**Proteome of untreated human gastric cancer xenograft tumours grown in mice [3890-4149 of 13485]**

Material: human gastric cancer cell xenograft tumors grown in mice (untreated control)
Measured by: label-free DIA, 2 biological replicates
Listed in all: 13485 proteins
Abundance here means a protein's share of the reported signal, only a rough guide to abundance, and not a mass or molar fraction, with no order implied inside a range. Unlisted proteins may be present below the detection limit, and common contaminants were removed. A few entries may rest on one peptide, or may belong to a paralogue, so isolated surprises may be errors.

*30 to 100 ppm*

| Symbol | Protein | Matched species |
| --- | --- | --- |
| AAK1 | AP2-associated protein kinase 1 | Homo sapiens |
| ACBD3 | Golgi resident protein GCP60 | Homo sapiens |
| Afm | Afamin | Mus musculus |
| AKAP10 | A-kinase anchor protein 10, mitochondrial | Homo sapiens |
| Aldh3a2 | Aldehyde dehydrogenase family 3 member A2 | Mus musculus |
| ARPIN | Arpin | Homo sapiens |
| ATXN7L3B | Ataxin-7-like protein 3B | Homo sapiens |
| BCAR1 | Breast cancer anti-estrogen resistance protein 1 | Homo sapiens |
| BCL7A | B-cell CLL/lymphoma 7 protein family member A | Homo sapiens |
| BROX | BRO1 domain-containing protein BROX | Homo sapiens |
| C1s1 | Complement C1s-1 subcomponent | Mus musculus |
| CASP8 | Caspase-8 | Homo sapiens |
| Cavin1 | Caveolae-associated protein 1 | Mus musculus |
| CAVIN2 | Caveolae-associated protein 2 | Homo sapiens |
| CHST14 | Carbohydrate sulfotransferase 14 | Homo sapiens |
| Col5a2 | Collagen alpha-2(V) chain | Mus musculus |
| COMMD2 | COMM domain-containing protein 2 | Homo sapiens |
| Copg1 | Coatomer subunit gamma-1 | Mus musculus |
| CYB5A | Cytochrome b5 | Homo sapiens |
| CYTH1 | Cytohesin-1 | Homo sapiens |
| DBT | Lipoamide acyltransferase component of branched-chain alpha-keto acid dehydrogenase complex, mitochondrial | Homo sapiens |
| DCTPP1 | dCTP pyrophosphatase 1 | Homo sapiens |
| Dhx9 | ATP-dependent RNA helicase A | Mus musculus |
| Dnaaf5 | Dynein axonemal assembly factor 5 | Mus musculus |
| Dock1 | Dedicator of cytokinesis protein 1 | Mus musculus |
| DPY19L1 | Protein C-mannosyl-transferase DPY19L1 | Homo sapiens |
| EIF2AK4 | eIF-2-alpha kinase GCN2 | Homo sapiens |
| EXOC1 | Exocyst complex component 1 | Homo sapiens |
| FAM177A1 | Protein FAM177A1 | Homo sapiens |
| FAM83A | Protein FAM83A | Homo sapiens |
| FILIP1 | Filamin-A-interacting protein 1 | Homo sapiens |
| Gba1 | Lysosomal acid glucosylceramidase | Mus musculus |
| Gbp2 | Guanylate-binding protein 2 | Mus musculus |
| Glrx | Glutaredoxin-1 | Mus musculus |
| GOLGA4 | Golgin subfamily A member 4 | Homo sapiens |
| GTF2F1 | General transcription factor IIF subunit 1 | Homo sapiens |
| HERC1 | Probable E3 ubiquitin-protein ligase HERC1 | Homo sapiens |
| Hnrnpc | Heterogeneous nuclear ribonucleoproteins C1/C2 | Mus musculus |
| Hnrnpu | Heterogeneous nuclear ribonucleoprotein U | Mus musculus |
| Hprt1 | Hypoxanthine-guanine phosphoribosyltransferase | Mus musculus |
| IKBKG | NF-kappa-B essential modulator | Homo sapiens |
| ITPKA | Inositol-trisphosphate 3-kinase A | Homo sapiens |
| ITPR2 | Inositol 1,4,5-trisphosphate-gated calcium channel ITPR2 | Homo sapiens |
| KGD4 | Alpha-ketoglutarate dehydrogenase component 4 | Homo sapiens |
| KIAA2013 | Uncharacterized protein KIAA2013 | Homo sapiens |
| LARP6 | La-related protein 6 | Homo sapiens |
| Lig1 | DNA ligase 1 | Mus musculus |
| Lman1 | Protein ERGIC-53 | Mus musculus |
| Lrp1 | Prolow-density lipoprotein receptor-related protein 1 | Mus musculus |
| MAK16 | Protein MAK16 homolog | Homo sapiens |
| MED16 | Mediator of RNA polymerase II transcription subunit 16 | Homo sapiens |
| Memo1 | Protein MEMO1 | Mus musculus |
| Mgst1 | Microsomal glutathione S-transferase 1 | Mus musculus |
| MIA3 | Transport and Golgi organization protein 1 homolog | Homo sapiens |
| MID1 | E3 ubiquitin-protein ligase Midline-1 | Homo sapiens |
| Mmut | Methylmalonyl-CoA mutase, mitochondrial | Mus musculus |
| MOXD1 | DBH-like monooxygenase protein 1 | Homo sapiens |
| MRPL14 | Large ribosomal subunit protein uL14m | Homo sapiens |
| MRPL48 | Large ribosomal subunit protein mL48 | Homo sapiens |
| MRPS18B | Small ribosomal subunit protein mS40 | Homo sapiens |
| MRPS24 | Small ribosomal subunit protein uS3m | Homo sapiens |
| MRPS6 | Small ribosomal subunit protein bS6m | Homo sapiens |
| Mvp | Major vault protein | Mus musculus |
| Ndc1 | Nucleoporin NDC1 | Mus musculus |
| NDUFA12 | NADH dehydrogenase [ubiquinone] 1 alpha subcomplex subunit 12 | Homo sapiens |
| NDUFA7 | NADH dehydrogenase [ubiquinone] 1 alpha subcomplex subunit 7 | Homo sapiens |
| NDUFS6 | NADH dehydrogenase [ubiquinone] iron-sulfur protein 6, mitochondrial | Homo sapiens |
| NDUFV3 | NADH dehydrogenase [ubiquinone] flavoprotein 3, mitochondrial | Homo sapiens |
| Necap2 | Adaptin ear-binding coat-associated protein 2 | Mus musculus |
| NEDD4L | E3 ubiquitin-protein ligase NEDD4-like | Homo sapiens |
| NFIC | Nuclear factor 1 C-type | Homo sapiens |
| NKIRAS2 | NF-kappa-B inhibitor-interacting Ras-like protein 2 | Homo sapiens |
| NME3 | Nucleoside diphosphate kinase 3 | Homo sapiens |
| NOL3 | Nucleolar protein 3 | Homo sapiens |
| NOP14 | Nucleolar protein 14 | Homo sapiens |
| NUDT2 | Bis(5'-nucleosyl)-tetraphosphatase [asymmetrical] | Homo sapiens |
| ODR4 | Protein odr-4 homolog | Homo sapiens |
| OSBPL8 | Oxysterol-binding protein-related protein 8 | Homo sapiens |
| OTUD4 | OTU domain-containing protein 4 | Homo sapiens |
| PDE6D | Retinal rod rhodopsin-sensitive cGMP 3',5'-cyclic phosphodiesterase subunit delta | Homo sapiens |
| PHACTR2 | Phosphatase and actin regulator 2 | Homo sapiens |
| PIBF1 | Progesterone-induced-blocking factor 1 | Homo sapiens |
| PIGK | GPI-anchor transamidase | Homo sapiens |
| Plbd1 | Phospholipase B-like 1 | Mus musculus |
| PLPBP | Pyridoxal phosphate homeostasis protein | Homo sapiens |
| POLR1B | DNA-directed RNA polymerase I subunit RPA2 | Homo sapiens |
| Pomgnt1 | Protein O-linked-mannose beta-1,2-N-acetylglucosaminyltransferase 1 | Mus musculus |
| PPIL3 | Peptidyl-prolyl cis-trans isomerase-like 3 | Homo sapiens |
| PPP1R13L | RelA-associated inhibitor | Homo sapiens |
| PPP4R1 | Serine/threonine-protein phosphatase 4 regulatory subunit 1 | Homo sapiens |
| PRMT3 | Protein arginine N-methyltransferase 3 | Homo sapiens |
| Psmd5 | 26S proteasome non-ATPase regulatory subunit 5 | Mus musculus |
| PTGR2 | Prostaglandin reductase 2 | Homo sapiens |
| PWP1 | Periodic tryptophan protein 1 homolog | Homo sapiens |
| RNASEH2A | Ribonuclease H2 subunit A | Homo sapiens |
| Rnf213 | E3 ubiquitin-protein ligase RNF213 | Mus musculus |
| Rpp30 | Ribonuclease P protein subunit p30 | Mus musculus |
| RTF1 | RNA polymerase-associated protein RTF1 homolog | Homo sapiens |
| Sdhb | Succinate dehydrogenase [ubiquinone] iron-sulfur subunit, mitochondrial | Mus musculus |
| SFR1 | Swi5-dependent recombination DNA repair protein 1 homolog | Homo sapiens |
| SHQ1 | Protein SHQ1 homolog | Homo sapiens |
| SKA1 | SKA complex subunit 1 | Homo sapiens |
| Slc25a51 | Mitochondrial nicotinamide adenine dinucleotide transporter SLC25A51 | Mus musculus |
| Sptb | Spectrin beta chain, erythrocytic | Mus musculus |
| TBC1D23 | TBC1 domain family member 23 | Homo sapiens |
| TBRG4 | FAST kinase domain-containing protein 4 | Homo sapiens |
| TEX10 | Testis-expressed protein 10 | Homo sapiens |
| TEX264 | Testis-expressed protein 264 | Homo sapiens |
| TGFB1I1 | Transforming growth factor beta-1-induced transcript 1 protein | Homo sapiens |
| TIMP2 | Metalloproteinase inhibitor 2 | Homo sapiens |
| TMEM87A | Transmembrane protein 87A | Homo sapiens |
| TMX4 | Thioredoxin-related transmembrane protein 4 | Homo sapiens |
| TOM1L2 | TOM1-like protein 2 | Homo sapiens |
| Twf1 | Twinfilin-1 | Mus musculus |
| Ube2v2 | Ubiquitin-conjugating enzyme E2 variant 2 | Mus musculus |
| UBFD1 | Ubiquitin domain-containing protein UBFD1 | Homo sapiens |
| UCK1 | Uridine-cytidine kinase 1 | Homo sapiens |
| Uqcrc1 | Cytochrome b-c1 complex subunit 1, mitochondrial | Mus musculus |
| VGF | Neurosecretory protein VGF | Homo sapiens |
| VPS13D | Intermembrane lipid transfer protein VPS13D | Homo sapiens |
| WIZ | Protein Wiz | Homo sapiens |
| ZKSCAN8 | Zinc finger protein with KRAB and SCAN domains 8 | Homo sapiens |

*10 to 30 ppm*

| Symbol | Protein name | Organism |
| --- | --- | --- |
| Aifm1 | Apoptosis-inducing factor 1, mitochondrial | Mus musculus |
| AP1S2 | AP-1 complex subunit sigma-2 | Homo sapiens |
| APLP2 | Amyloid beta precursor like protein 2 | Homo sapiens |
| APP | Amyloid-beta precursor protein | Homo sapiens |
| ARHGEF18 | Rho guanine nucleotide exchange factor 18 | Homo sapiens |
| ATP2B4 | Plasma membrane calcium-transporting ATPase 4 | Homo sapiens |
| B4GALT1 | Beta-1,4-galactosyltransferase 1 | Homo sapiens |
| BACH1 | Transcription regulator protein BACH1 | Homo sapiens |
| BAG5 | BAG family molecular chaperone regulator 5 | Homo sapiens |
| BCL10 | B-cell lymphoma/leukemia 10 | Homo sapiens |
| C6orf120 | UPF0669 protein C6orf120 | Homo sapiens |
| CAMKK2 | Calcium/calmodulin-dependent protein kinase kinase 2 | Homo sapiens |
| Capns1 | Calpain small subunit 1 | Mus musculus |
| CC2D1A | Coiled-coil and C2 domain-containing protein 1A | Homo sapiens |
| CERT1 | Ceramide transfer protein | Homo sapiens |
| CKAP2 | Cytoskeleton-associated protein 2 | Homo sapiens |
| COMMD4 | COMM domain-containing protein 4 | Homo sapiens |
| COMMD5 | COMM domain-containing protein 5 | Homo sapiens |
| COMMD8 | COMM domain-containing protein 8 | Homo sapiens |
| CORO2A | Coronin-2A | Homo sapiens |
| DCAF16 | DDB1- and CUL4-associated factor 16 | Homo sapiens |
| DHTKD1 | 2-oxoadipate dehydrogenase complex component E1 | Homo sapiens |
| DLGAP4 | Disks large-associated protein 4 | Homo sapiens |
| DNAAF5 | Dynein axonemal assembly factor 5 | Homo sapiens |
| DNAJC25 | DnaJ homolog subfamily C member 25 | Homo sapiens |
| Dnm2 | Dynamin-2 | Mus musculus |
| ELOVL5 | Very long chain fatty acid elongase 5 | Homo sapiens |
| EXOC2 | Exocyst complex component 2 | Homo sapiens |
| EXOC7 | Exocyst complex component 7 | Homo sapiens |
| EXOSC7 | Exosome complex component RRP42 | Homo sapiens |
| FAM91A1 | Protein FAM91A1 | Homo sapiens |
| FAS | Tumor necrosis factor receptor superfamily member 6 | Homo sapiens |
| FRMD6 | FERM domain-containing protein 6 | Homo sapiens |
| Galk1 | Galactokinase | Mus musculus |
| GALNT7 | N-acetylgalactosaminyltransferase 7 | Homo sapiens |
| GATD1 | Glutamine amidotransferase-like class 1 domain-containing protein 1 | Homo sapiens |
| GET4 | Golgi to ER traffic protein 4 homolog | Homo sapiens |
| GFPT2 | Glutamine--fructose-6-phosphate aminotransferase [isomerizing] 2 | Homo sapiens |
| GLYR1 | Cytokine-like nuclear factor N-PAC | Homo sapiens |
| GNL3L | Guanine nucleotide-binding protein-like 3-like protein | Homo sapiens |
| Got1 | Aspartate aminotransferase, cytoplasmic | Mus musculus |
| GPAT4 | Glycerol-3-phosphate acyltransferase 4 | Homo sapiens |
| Gstm1 | Glutathione S-transferase Mu 1 | Mus musculus |
| Gzma | Granzyme A | Mus musculus |
| H3-5 | Histone H3.3C | Mus musculus |
| HDAC7 | Histone deacetylase 7 | Homo sapiens |
| Hmox2 | Heme oxygenase 2 | Mus musculus |
| IFI44 | Interferon-induced protein 44 | Homo sapiens |
| IGBP1 | Immunoglobulin-binding protein 1 | Homo sapiens |
| IL1RAP | Interleukin-1 receptor accessory protein | Homo sapiens |
| ILRUN | Protein ILRUN | Homo sapiens |
| ILVBL | 2-hydroxyacyl-CoA lyase 2 | Homo sapiens |
| INTS4 | Integrator complex subunit 4 | Homo sapiens |
| Ipo5 | Importin-5 | Mus musculus |
| KIF18A | Kinesin-like protein KIF18A | Homo sapiens |
| KRR1 | KRR1 small subunit processome component homolog | Homo sapiens |
| LMCD1 | LIM and cysteine-rich domains protein 1 | Homo sapiens |
| LPXN | Leupaxin | Homo sapiens |
| Man1a1 | Mannosyl-oligosaccharide 1,2-alpha-mannosidase IA | Mus musculus |
| MAP3K4 | Mitogen-activated protein kinase kinase kinase 4 | Homo sapiens |
| MCM3AP | Germinal-center associated nuclear protein | Homo sapiens |
| MICAL2 | [F-actin]-monooxygenase MICAL2 | Homo sapiens |
| MIEN1 | Migration and invasion enhancer 1 | Homo sapiens |
| MORC3 | MORC family CW-type zinc finger protein 3 | Homo sapiens |
| MRPS31 | Small ribosomal subunit protein mS31 | Homo sapiens |
| MRPS33 | Small ribosomal subunit protein mS33 | Homo sapiens |
| MTHFD1L | Monofunctional C1-tetrahydrofolate synthase, mitochondrial | Homo sapiens |
| Myh10 | Myosin-10 | Mus musculus |
| MYLK | Myosin light chain kinase, smooth muscle | Homo sapiens |
| Myom1 | Myomesin-1 | Mus musculus |
| Myom3 | Myomesin-3 | Mus musculus |
| Ndufa13 | NADH dehydrogenase [ubiquinone] 1 alpha subcomplex subunit 13 | Mus musculus |
| NEU1 | Sialidase-1 | Homo sapiens |
| NEXN | Nexilin | Homo sapiens |
| NIF3L1 | NIF3-like protein 1 | Homo sapiens |
| Nqo2 | Ribosyldihydronicotinamide dehydrogenase [quinone] | Mus musculus |
| NXN | Nucleoredoxin | Homo sapiens |
| P01786 | Ig heavy chain V region MOPC 47A | Mus musculus |
| PARD3 | Partitioning defective 3 homolog | Homo sapiens |
| PCIF1 | mRNA (2'-O-methyladenosine-N(6)-)-methyltransferase | Homo sapiens |
| Pck1 | Phosphoenolpyruvate carboxykinase, cytosolic [GTP] | Mus musculus |
| PCM1 | Pericentriolar material 1 protein | Homo sapiens |
| PDLIM4 | PDZ and LIM domain protein 4 | Homo sapiens |
| PIN4 | Peptidyl-prolyl cis-trans isomerase NIMA-interacting 4 | Homo sapiens |
| PNMA1 | Paraneoplastic antigen Ma1 | Homo sapiens |
| POLR2A | DNA-directed RNA polymerase II subunit RPB1 | Homo sapiens |
| POLR3A | DNA-directed RNA polymerase III subunit RPC1 | Homo sapiens |
| PSD3 | PH and SEC7 domain-containing protein 3 | Homo sapiens |
| PTPRF | Receptor-type tyrosine-protein phosphatase F | Homo sapiens |
| Pxdn | Peroxidasin homolog | Mus musculus |
| QTRT2 | Queuine tRNA-ribosyltransferase accessory subunit 2 | Homo sapiens |
| RAB8B | Ras-related protein Rab-8B | Homo sapiens |
| RBM12B | RNA-binding protein 12B | Homo sapiens |
| RBM7 | RNA-binding protein 7 | Homo sapiens |
| RCL1 | RNA 3'-terminal phosphate cyclase-like protein | Homo sapiens |
| RCOR1 | REST corepressor 1 | Homo sapiens |
| RNASET2 | Ribonuclease T2 | Homo sapiens |
| Scp2 | Sterol carrier protein 2 | Mus musculus |
| SDF4 | 45 kDa calcium-binding protein | Homo sapiens |
| SERPINB8 | Serpin B8 | Homo sapiens |
| SLC1A5 | Neutral amino acid transporter B(0) | Homo sapiens |
| SLC35A4 | SLC35A4 upstream open reading frame protein | Homo sapiens |
| SMARCC1 | SWI/SNF complex subunit SMARCC1 | Homo sapiens |
| SPC25 | Kinetochore protein Spc25 | Homo sapiens |
| STAT2 | Signal transducer and activator of transcription 2 | Homo sapiens |
| STAT6 | Signal transducer and activator of transcription 6 | Homo sapiens |
| STING1 | Stimulator of interferon genes protein | Homo sapiens |
| STX16 | Syntaxin-16 | Homo sapiens |
| STX17 | Syntaxin-17 | Homo sapiens |
| Sugt1 | Protein SGT1 homolog | Mus musculus |
| SUN1 | SUN domain-containing protein 1 | Homo sapiens |
| TAF5 | Transcription initiation factor TFIID subunit 5 | Homo sapiens |
| TANC2 | Protein TANC2 | Homo sapiens |
| TANGO6 | Transport and Golgi organization protein 6 homolog | Homo sapiens |
| TCF25 | Ribosome quality control complex subunit TCF25 | Homo sapiens |
| TIGAR | Fructose-2,6-bisphosphatase TIGAR | Homo sapiens |
| Tmcc3 | Transmembrane and coiled-coil domain protein 3 | Mus musculus |
| Tmem167a | Protein kish-A | Mus musculus |
| TMX2 | Thioredoxin-related transmembrane protein 2 | Homo sapiens |
| TOE1 | Target of EGR1 protein 1 | Homo sapiens |
| TPBG | Trophoblast glycoprotein | Homo sapiens |
| TRAFD1 | TRAF-type zinc finger domain-containing protein 1 | Homo sapiens |
| Trex1 | Three-prime repair exonuclease 1 | Mus musculus |
| Trim28 | Transcription intermediary factor 1-beta | Mus musculus |
| TRMT5 | tRNA (guanine(37)-N(1))-methyltransferase | Homo sapiens |
| TSC22D4 | TSC22 domain family protein 4 | Homo sapiens |
| TYMS | Thymidylate synthase | Homo sapiens |
| UIMC1 | BRCA1-A complex subunit RAP80 | Homo sapiens |
| URB1 | Nucleolar pre-ribosomal-associated protein 1 | Homo sapiens |
| WDR26 | WD repeat-containing protein 26 | Homo sapiens |
| WFS1 | Wolframin | Homo sapiens |
| Xirp1 | Xin actin-binding repeat-containing protein 1 | Mus musculus |
| Ywhaq | 14-3-3 protein theta | Mus musculus |
| ZC2HC1A | Zinc finger C2HC domain-containing protein 1A | Homo sapiens |
| ZCCHC24 | Zinc finger CCHC domain-containing protein 24 | Homo sapiens |
| ZCCHC8 | Zinc finger CCHC domain-containing protein 8 | Homo sapiens |
| ZFR | Zinc finger RNA-binding protein | Homo sapiens |
| Zyx | Zyxin | Mus musculus |